== At4g28360, Large ribosomal subunit protein uL22c, Arabidopsis thaliana ==

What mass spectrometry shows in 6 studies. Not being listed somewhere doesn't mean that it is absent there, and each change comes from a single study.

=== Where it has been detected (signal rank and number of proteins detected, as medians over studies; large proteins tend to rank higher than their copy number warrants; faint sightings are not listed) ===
  shoot; rank 1600 of 6100 (2 studies, 740 to 2400)
  root; rank 2500 of 6600 (3 studies, 1400 to 5500)
  cell suspension culture; rank 2700 of 4800 (1 study)

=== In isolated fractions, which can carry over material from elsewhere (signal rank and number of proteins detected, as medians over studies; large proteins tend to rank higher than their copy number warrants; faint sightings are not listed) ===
  hypocotyl, cytosol; rank 270 of 2900 (1 study)

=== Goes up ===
  ciaf1-1 mutant vs wild type Col-0 — leaves of mature rosette of Arabidopsis thaliana — 1.4× (n=2)